Title: Cavia porcellus NADH dehydrogenase [ubiquinone] flavoprotein 1, mitochondrial (NDUFV1) [H0V894]

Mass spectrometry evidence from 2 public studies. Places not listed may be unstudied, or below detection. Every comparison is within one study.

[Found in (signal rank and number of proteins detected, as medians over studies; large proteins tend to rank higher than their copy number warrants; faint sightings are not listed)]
retina: rank 430 of 6600 (1 study)
choroid: rank 760 of 6700 (1 study)
sclera: rank 910 of 6100 (1 study)
cochlea: rank 690 of 1300 (1 study)